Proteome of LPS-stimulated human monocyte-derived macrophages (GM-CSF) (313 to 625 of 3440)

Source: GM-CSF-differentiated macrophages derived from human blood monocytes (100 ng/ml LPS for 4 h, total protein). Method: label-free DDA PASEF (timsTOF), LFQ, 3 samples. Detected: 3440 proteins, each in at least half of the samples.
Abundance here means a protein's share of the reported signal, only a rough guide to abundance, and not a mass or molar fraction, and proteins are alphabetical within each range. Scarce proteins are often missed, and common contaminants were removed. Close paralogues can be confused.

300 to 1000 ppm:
Alanine--tRNA ligase, cytoplasmic (AARS1) [P49588]; 3-ketoacyl-CoA thiolase, mitochondrial (ACAA2) [P42765]; ATP-citrate synthase (ACLY) [P53396]; Aconitate hydratase, mitochondrial (ACO2) [Q99798]; Long-chain-fatty-acid--CoA ligase 1 (ACSL1) [P33121]; Long-chain-fatty-acid--CoA ligase 4 (ACSL4) [O60488]; Alpha-actinin-4 (ACTN4) [O43707]; Alpha-centractin (ACTR1A) [P61163]; Adenosylhomocysteinase (AHCY) [P23526]; Allograft inflammatory factor 1 (AIF1) [P55008]; Adenylate kinase 2, mitochondrial (AK2) [P54819]; Annexin A4 (ANXA4) [P09525]; Apolipoprotein B receptor (APOBR) [Q0VD83]; Apolipoprotein E (APOE) [P02649]; Adenine phosphoribosyltransferase (APRT) [P07741]; Coatomer subunit delta (ARCN1) [P48444]; Bifunctional purine biosynthesis protein ATIC (ATIC) [P31939]; Copper transport protein ATOX1 (ATOX1) [O00244]; Sodium/potassium-transporting ATPase subunit alpha-1 (ATP1A1) [P05023]; Sarcoplasmic/endoplasmic reticulum calcium ATPase 2 (ATP2A2) [P16615]; ATP synthase peripheral stalk subunit b, mitochondrial (ATP5PB) [P24539]; ATP synthase peripheral stalk subunit OSCP, mitochondrial (ATP5PO) [P48047]; V-type proton ATPase subunit d 1 (ATP6V0D1) [P61421]; V-type proton ATPase subunit D (ATP6V1D) [Q9Y5K8]; V-type proton ATPase subunit H (ATP6V1H) [Q9UI12].
Barrier-to-autointegration factor (BANF1) [O75531]; Brain acid soluble protein 1 (BASP1) [P80723]; Flavin reductase (NADPH) (BLVRB) [P30043]; Complement component 1 Q subcomponent-binding protein, mitochondrial (C1QBP) [Q07021]; Calcyclin-binding protein (CACYBP) [Q9HB71]; Calpain small subunit 1 (CAPNS1) [P04632]; F-actin-capping protein subunit alpha-2 (CAPZA2) [P47755]; Carbonyl reductase [NADPH] 1 (CBR1) [P16152]; Chromobox protein homolog 3 (CBX3) [Q13185]; T-complex protein 1 subunit beta (CCT2) [P78371]; T-complex protein 1 subunit delta (CCT4) [P50991]; T-complex protein 1 subunit epsilon (CCT5) [P48643]; T-complex protein 1 subunit zeta (CCT6A) [P40227]; T-complex protein 1 subunit eta (CCT7) [Q99832]; T-complex protein 1 subunit theta (CCT8) [P50990]; Monocyte differentiation antigen CD14 (CD14) [P08571]; CD9 antigen (CD9) [P21926]; Cytidine deaminase (CDA) [P32320]; Pre-mRNA-processing factor 17 (CDC40) [O60508]; Protein CDV3 homolog (CDV3) [Q9UKY7]; Coiled-coil-helix-coiled-coil-helix domain-containing protein 2 (CHCHD2/CHCHD2P9) [Q9Y6H1]; Chloride intracellular channel protein 4 (CLIC4) [Q9Y696]; Cytosolic non-specific dipeptidase (CNDP2) [Q96KP4]; Protein canopy homolog 2 (CNPY2) [Q9Y2B0]; Procollagen galactosyltransferase 1 (COLGALT1) [Q8NBJ5].
Catechol O-methyltransferase (COMT) [P21964]; Coatomer subunit alpha (COPA) [P53621]; Coatomer subunit beta' (COPB2) [P35606]; Coatomer subunit gamma-1 (COPG1) [Q9Y678]; Coatomer subunit zeta-1 (COPZ1) [P61923]; Coronin-1B (CORO1B) [Q9BR76]; Cytochrome c oxidase subunit 4 isoform 1, mitochondrial (COX4I1) [P13073]; Cytochrome c oxidase subunit 6B1 (COX6B1) [P14854]; Serine/threonine-protein phosphatase CPPED1 (CPPED1) [Q9BRF8]; Protein CREG1 (CREG1) [O75629]; Cysteine-rich protein 1 (CRIP1) [P50238]; Citrate synthase, mitochondrial (CS) [O75390]; Lysosomal protective protein (CTSA) [P10619]; NADPH oxidase 2 (CYBB) [P04839]; Cytochrome c1, heme protein, mitochondrial (CYC1) [P08574]; CYFIP-related Rac1 interactor B (CYRIB) [Q9NUQ9]; Drebrin-like protein (DBNL) [Q9UJU6]; Dynactin subunit 2 (DCTN2) [Q13561]; Dolichyl-diphosphooligosaccharide--protein glycosyltransferase 48 kDa subunit (DDOST) [P39656]; D-dopachrome decarboxylase (DDT/DDTL) [P30046]; Spliceosome RNA helicase DDX39B (DDX39B) [Q13838]; ATP-dependent RNA helicase DDX3X (DDX3X) [O00571]; Probable ATP-dependent RNA helicase DDX5 (DDX5) [P17844]; 2,4-dienoyl-CoA reductase [(3E)-enoyl-CoA-producing], mitochondrial (DECR1) [Q16698]; ATP-dependent RNA helicase A (DHX9) [Q08211].
Cytoplasmic dynein 1 heavy chain 1 (DYNC1H1) [Q14204]; Dynein light chain 1, cytoplasmic (DYNLL1) [P63167]; Delta(3,5)-Delta(2,4)-dienoyl-CoA isomerase, mitochondrial (ECH1) [Q13011]; Enoyl-CoA hydratase, mitochondrial (ECHS1) [P30084]; EF-hand domain-containing protein D2 (EFHD2) [Q96C19]; Eukaryotic translation initiation factor 1 (EIF1) [P41567]; Eukaryotic translation initiation factor 3 subunit D (EIF3D) [O15371]; Elongin-C (ELOC) [Q15369]; Echinoderm microtubule-associated protein-like 4 (EML4) [Q9HC35]; Bifunctional glutamate/proline--tRNA ligase (EPRS1) [P07814]; Enhancer of rudimentary homolog (ERH) [P84090]; S-formylglutathione hydrolase (ESD) [P10768]; Extended synaptotagmin-1 (ESYT1) [Q9BSJ8]; Ena/VASP-like protein (EVL) [Q9UI08]; Ezrin (EZR) [P15311]; Fatty acid synthase (FASN) [P49327]; Ubiquitin-like FUBI-ribosomal protein eS30 fusion protein (FAU) [P62861]; High affinity immunoglobulin epsilon receptor subunit gamma (FCER1G) [P30273]; Farnesyl pyrophosphate synthase (FDPS) [P14324]; Fumarate hydratase, mitochondrial (FH) [P07954]; Galactose mutarotase (GALM) [Q96C23]; Neutral alpha-glucosidase AB (GANAB) [Q14697]; Grancalcin (GCA) [P28676]; ARF GTPase-activating protein GIT2 (GIT2) [Q14161]; Golgi-associated plant pathogenesis-related protein 1 (GLIPR2) [Q9H4G4].
Lactoylglutathione lyase (GLO1) [Q04760]; Glutamate dehydrogenase 1, mitochondrial (GLUD1/GLUD2) [P00367]; Growth factor receptor-bound protein 2 (GRB2) [P62993]; Progranulin (GRN) [P28799]; Glutathione S-transferase kappa 1 (GSTK1) [Q9Y2Q3]; Histone H2A type 2-B (H2AC21) [Q8IUE6]; Histone H2A type 1-C (H2AC6/H2AC25/H2AC4) [Q93077]; Histone H2B type 2-E (H2BC21/H2BC3/H2BC17/…) [Q16778]; Trifunctional enzyme subunit beta, mitochondrial (HADHB) [P55084]; Hematopoietic lineage cell-specific protein (HCLS1) [P14317]; HLA class I histocompatibility antigen, C alpha chain (HLA-C) [P10321]; HLA class II histocompatibility antigen, DP beta 1 chain (HLA-DPB1) [P04440]; High mobility group protein B1 (HMGB1/HMGB1P1) [P09429]; High mobility group protein B2 (HMGB2) [P26583]; Heterogeneous nuclear ribonucleoprotein A3 (HNRNPA3) [P51991]; Heterogeneous nuclear ribonucleoprotein D-like (HNRNPDL) [O14979]; Heterogeneous nuclear ribonucleoprotein F (HNRNPF) [P52597]; 3-hydroxyacyl-CoA dehydrogenase type-2 (HSD17B10) [Q99714]; 10 kDa heat shock protein, mitochondrial (HSPE1) [P61604]; Heat shock protein 105 kDa (HSPH1) [Q92598]; Hypoxia up-regulated protein 1 (HYOU1) [Q9Y4L1]; Interleukin-1 receptor antagonist protein (IL1RN) [P18510]; Integrin alpha-X (ITGAX) [P20702]; Lysine--tRNA ligase (KARS1) [Q15046]; BTB/POZ domain-containing protein KCTD12 (KCTD12) [Q96CX2].
Kynureninase (KYNU) [Q16719]; Lysosome-associated membrane glycoprotein 1 (LAMP1) [P11279]; Ragulator complex protein LAMTOR1 (LAMTOR1) [Q6IAA8]; L-lactate dehydrogenase B chain (LDHB) [P07195]; Galectin-9 (LGALS9) [O00182]; Prelamin-A/C (LMNA) [P02545]; Lamin-B1 (LMNB1) [P20700]; Lon protease homolog, mitochondrial (LONP1) [P36776]; Leucine-rich PPR motif-containing protein, mitochondrial (LRPPRC) [P42704]; Leucine-rich repeat-containing protein 59 (LRRC59) [Q96AG4]; Lysozyme C (LYZ) [P61626]; Lysosomal alpha-mannosidase (MAN2B1) [O00754]; Mitogen-activated protein kinase 1 (MAPK1) [P28482]; Microtubule-associated protein RP/EB family member 1 (MAPRE1) [Q15691]; Myeloperoxidase (MPO) [P05164]; mRNA turnover protein 4 homolog (MRTO4) [Q9UKD2]; C-1-tetrahydrofolate synthase, cytoplasmic (MTHFD1) [P11586]; Major vault protein (MVP) [Q14764]; Myeloid-associated differentiation marker (MYADM) [Q96S97]; Unconventional myosin-If (MYO1F) [O00160]; Myoferlin (MYOF) [Q9NZM1]; Nascent polypeptide-associated complex subunit alpha, muscle-specific form (NACA) [E9PAV3]; N-acetyl-D-glucosamine kinase (NAGK) [Q9UJ70]; N-acetylneuraminate-9-phosphate synthase (NANS) [Q9NR45]; Asparagine--tRNA ligase, cytoplasmic (NARS1) [O43776].
Neutral cholesterol ester hydrolase 1 (NCEH1) [Q6PIU2]; Acyl carrier protein, mitochondrial (NDUFAB1) [O14561]; Protein Niban 1 (NIBAN1) [Q9BZQ8]; Protein Niban 2 (NIBAN2) [Q96TA1]; MKI67 FHA domain-interacting nucleolar phosphoprotein (NIFK) [Q9BYG3]; Nucleoside diphosphate kinase A (NME1) [P15531]; Non-POU domain-containing octamer-binding protein (NONO) [Q15233]; 2-oxoglutarate dehydrogenase complex component E1 (OGDH) [Q02218]; Osteoclast-stimulating factor 1 (OSTF1) [Q92882]; Polyadenylate-binding protein 1 (PABPC1) [P11940]; Platelet-activating factor acetylhydrolase IB subunit alpha2 (PAFAH1B2) [P68402]; Serine/threonine-protein kinase PAK 2 (PAK2) [Q13177]; Poly(rC)-binding protein 2 (PCBP2) [Q15366]; Phosphoenolpyruvate carboxykinase [GTP], mitochondrial (PCK2) [Q16822]; Pyruvate dehydrogenase E1 component subunit beta, mitochondrial (PDHB) [P11177]; Protein disulfide-isomerase A4 (PDIA4) [P13667]; Pyridoxal kinase (PDXK) [O00764]; Xaa-Pro dipeptidase (PEPD) [P12955]; ATP-dependent 6-phosphofructokinase, liver type (PFKL) [P17858]; ATP-dependent 6-phosphofructokinase, platelet type (PFKP) [Q01813]; 6-phosphogluconolactonase (PGLS) [O95336]; Prohibitin-2 (PHB2) [Q99623]; Phosphatidylinositol-binding clathrin assembly protein (PICALM) [Q13492]; 5'-3' exonuclease PLD3 (PLD3) [Q8IV08]; Plectin (PLEC) [Q15149].
Pleckstrin homology domain-containing family O member 2 (PLEKHO2) [Q8TD55]; Purine nucleoside phosphorylase (PNP) [P00491]; Inorganic pyrophosphatase 2, mitochondrial (PPA2) [Q9H2U2]; Serine/threonine-protein phosphatase PP1-alpha catalytic subunit (PPP1CA) [P62136]; Serine/threonine-protein phosphatase 2A 65 kDa regulatory subunit A alpha isoform (PPP2R1A) [P30153]; PML-RARA-regulated adapter molecule 1 (PRAM1) [Q96QH2]; Peroxiredoxin-5, mitochondrial (PRDX5) [P30044]; Glucosidase 2 subunit beta (PRKCSH) [P14314]; Proteasome subunit alpha type-1 (PSMA1) [P25786]; Proteasome subunit alpha type-2 (PSMA2) [P25787]; Proteasome subunit alpha type-3 (PSMA3) [P25788]; Proteasome subunit alpha type-4 (PSMA4) [P25789]; Proteasome subunit alpha type-5 (PSMA5) [P28066]; Proteasome subunit alpha type-6 (PSMA6) [P60900]; Proteasome subunit alpha type-7 (PSMA7) [O14818]; Proteasome subunit beta type-3 (PSMB3) [P49720]; Proteasome subunit beta type-4 (PSMB4) [P28070]; Proteasome subunit beta type-8 (PSMB8) [P28062]; 26S proteasome regulatory subunit 7 (PSMC2) [P35998]; Proteasome activator complex subunit 1 (PSME1) [Q06323]; Proteasome activator complex subunit 2 (PSME2) [Q9UL46]; Polypyrimidine tract-binding protein 1 (PTBP1) [P26599]; Prostaglandin E synthase 3 (PTGES3) [Q15185]; Tyrosine-protein phosphatase non-receptor type 6 (PTPN6) [P29350]; Apoptosis-associated speck-like protein containing a CARD (PYCARD) [Q9ULZ3].
Glycogen phosphorylase, liver form (PYGL) [P06737]; Ras-related protein Rab-10 (RAB10) [P61026]; Ras-related protein Rab-11B (RAB11B/RAB11A) [Q15907]; Ras-related protein Rab-14 (RAB14) [P61106]; Ras-related protein Rab-1B (RAB1B/RAB1C) [Q9H0U4]; Ras-related protein Rab-5C (RAB5C) [P51148]; Rho-related GTP-binding protein RhoG (RHOG) [P84095]; Aminopeptidase B (RNPEP) [Q9H4A4]; Large ribosomal subunit protein uL16 (RPL10) [P27635]; Large ribosomal subunit protein eL13 (RPL13) [P26373]; Large ribosomal subunit protein uL13 (RPL13A) [P40429]; Large ribosomal subunit protein eL15 (RPL15) [P61313]; Large ribosomal subunit protein uL22 (RPL17) [P18621]; Large ribosomal subunit protein eL19 (RPL19) [P84098]; Large ribosomal subunit protein uL23 (RPL23A) [P62750]; Large ribosomal subunit protein uL15 (RPL27A) [P46776]; Large ribosomal subunit protein eL28 (RPL28) [P46779]; Large ribosomal subunit protein eL43 (RPL37A) [P61513]; Large ribosomal subunit protein eL38 (RPL38) [P63173]; Large ribosomal subunit protein uL4 (RPL4) [P36578]; Large ribosomal subunit protein uL18 (RPL5) [P46777]; Large ribosomal subunit protein eL6 (RPL6) [Q02878]; Large ribosomal subunit protein eL8 (RPL7A) [P62424]; Large ribosomal subunit protein uL2 (RPL8) [P62917]; Dolichyl-diphosphooligosaccharide--protein glycosyltransferase subunit 1 (RPN1) [P04843].
Dolichyl-diphosphooligosaccharide--protein glycosyltransferase subunit 2 (RPN2) [P04844]; Small ribosomal subunit protein uS17 (RPS11) [P62280]; Small ribosomal subunit protein uS15 (RPS13) [P62277]; Small ribosomal subunit protein uS8 (RPS15A) [P62244]; Small ribosomal subunit protein uS13 (RPS18) [P62269]; Small ribosomal subunit protein uS5 (RPS2) [P15880]; Small ribosomal subunit protein uS12 (RPS23) [P62266]; Small ribosomal subunit protein eS25 (RPS25) [P62851]; Small ribosomal subunit protein eS26 (RPS26/RPS26P11) [P62854]; Small ribosomal subunit protein eS27 (RPS27) [P42677]; Small ribosomal subunit protein eS28 (RPS28) [P62857]; Small ribosomal subunit protein eS1 (RPS3A) [P61247]; Small ribosomal subunit protein eS6 (RPS6) [P62753]; Small ribosomal subunit protein eS7 (RPS7) [P62081]; Reticulon-1 (RTN1) [Q16799]; Reticulon-3 (RTN3) [O95197]; Reticulon-4 (RTN4) [Q9NQC3]; Phosphatidylinositol-3-phosphatase SAC1 (SACM1L) [Q9NTJ5]; Sterol carrier protein 2 (SCP2) [P22307]; Syntenin-1 (SDCBP) [O00560]; Protein SEC13 homolog (SEC13) [P55735]; Septin-2 (SEPTIN2) [Q15019]; Septin-9 (SEPTIN9) [Q9UHD8]; Mitochondrial 2-oxoglutarate/malate carrier protein (SLC25A11) [Q02978]; ADP/ATP translocase 3 (SLC25A6/SLC25A4) [P12236].
Long-chain fatty acid transport protein 3 (SLC27A3) [Q5K4L6]; Sterol O-acyltransferase 1 (SOAT1) [P35610]; Sequestosome-1 (SQSTM1) [Q13501]; Hsc70-interacting protein (ST13/ST13P5/ST13P4) [P50502]; Signal transducer and activator of transcription 1-alpha/beta (STAT1) [P42224]; Syntaxin-7 (STX7) [O15400]; Syntaxin-binding protein 2 (STXBP2) [Q15833]; Sulfotransferase 1A1 (SULT1A1/SULT1A2) [P50225]; Tubulin-specific chaperone A (TBCA) [O75347]; T-complex protein 1 subunit alpha (TCP1) [P17987]; Transmembrane emp24 domain-containing protein 10 (TMED10) [P49755]; Transmembrane protein 43 (TMEM43) [Q9BTV4]; Transportin-1 (TNPO1) [Q92973]; Tumor protein D54 (TPD52L2) [O43399]; Tropomyosin beta chain (TPM2) [P07951]; Translationally-controlled tumor protein (TPT1) [P13693]; Transcription intermediary factor 1-beta (TRIM28) [Q13263]; Tubulin alpha-1A chain (TUBA1A/TUBA3D/TUBA3C) [Q71U36]; Tubulin beta-6 chain (TUBB6) [Q9BUF5]; Elongation factor Tu, mitochondrial (TUFM) [P49411]; Thioredoxin domain-containing protein 17 (TXNDC17) [Q9BRA2]; Ubiquitin-conjugating enzyme E2 L3 (UBE2L3) [P68036]; Ubiquitin-conjugating enzyme E2 N (UBE2N) [P61088]; UTP--glucose-1-phosphate uridylyltransferase (UGP2) [Q16851]; Cytochrome b-c1 complex subunit 1, mitochondrial (UQCRC1) [P31930].
Cytochrome b-c1 complex subunit 2, mitochondrial (UQCRC2) [P22695]; Cytochrome b-c1 complex subunit 6, mitochondrial (UQCRH) [P07919]; Small subunit processome component 20 homolog (UTP20) [O75691]; Vesicle-associated membrane protein 3 (VAMP3) [Q15836]; Vesicle-associated membrane protein 8 (VAMP8) [Q9BV40]; Vesicle-associated membrane protein-associated protein A (VAPA) [Q9P0L0]; Vinculin (VCL) [P18206]; Non-selective voltage-gated ion channel VDAC2 (VDAC2) [P45880]; Intermembrane lipid transfer protein VPS13C (VPS13C) [Q709C8]; Vacuolar protein sorting-associated protein 29 (VPS29) [Q9UBQ0]; Vacuolar protein sorting-associated protein 35 (VPS35) [Q96QK1]; X-ray repair cross-complementing protein 5 (XRCC5) [P13010]; X-ray repair cross-complementing protein 6 (XRCC6) [P12956]; 14-3-3 protein eta (YWHAH) [Q04917]; 14-3-3 protein theta (YWHAQ) [P27348].

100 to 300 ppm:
3-ketoacyl-CoA thiolase, peroxisomal (ACAA1) [P09110]; Alcohol dehydrogenase class-3 (ADH5) [P11766]; Adenylosuccinate synthetase isozyme 2 (ADSS2) [P30520]; Retinal dehydrogenase 2 (ALDH1A2) [O94788]; Chitinase-3-like protein 1 (CHI3L1) [P36222]; NADH-cytochrome b5 reductase 3 (CYB5R3) [P00387]; Epoxide hydrolase 1 (EPHX1) [P07099]; Adrenodoxin, mitochondrial (FDX1) [P10109]; Heterogeneous nuclear ribonucleoprotein L (HNRNPL) [P14866]; Heat shock 70 kDa protein 4 (HSPA4) [P34932]; Interleukin enhancer-binding factor 3 (ILF3) [Q12906]; MICOS complex subunit MIC60 (IMMT) [Q16891]; Importin subunit beta-1 (KPNB1) [Q14974]; Peroxiredoxin-4 (PRDX4) [Q13162]; 26S proteasome regulatory subunit 6B (PSMC4) [P43686]; Arginine--tRNA ligase, cytoplasmic (RARS1) [P54136]; Large ribosomal subunit protein uL29 (RPL35) [P42766]; Ribosomal protein S6 kinase alpha-3 (RPS6KA3) [P51812]; Succinate dehydrogenase [ubiquinone] flavoprotein subunit, mitochondrial (SDHA) [P31040]; Sorting nexin-6 (SNX6) [Q9UNH7]; Single-stranded DNA-binding protein, mitochondrial (SSBP1) [Q04837]; Heterogeneous nuclear ribonucleoprotein Q (SYNCRIP) [O60506]; Thioredoxin-like protein 1 (TXNL1) [O43396].